# MGAL_10B008954 – Aconitate hydratase, mitochondrial, Mytilus galloprovincialis

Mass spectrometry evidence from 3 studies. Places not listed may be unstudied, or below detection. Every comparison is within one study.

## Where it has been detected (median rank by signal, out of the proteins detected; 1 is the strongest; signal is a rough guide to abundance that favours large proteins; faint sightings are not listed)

  oocytes: #68 of 2700 (1 study)
  gill: #150 of 3600 (1 study)
  hemocytes: #500 of 1100 (1 study)